A0A3B6PF71 – Uncharacterized protein, Triticum aestivum

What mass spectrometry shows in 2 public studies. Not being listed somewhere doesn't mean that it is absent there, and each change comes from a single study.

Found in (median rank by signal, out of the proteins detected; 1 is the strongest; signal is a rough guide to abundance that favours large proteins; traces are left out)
- yeast bread (Triticum aestivum with Saccharomyces cerevisiae); #370 of 1400 (1 study)
- sourdough (microbial community with Triticum aestivum); #1100 of 2500 (1 study)
- root; #2600 of 6100 (1 study)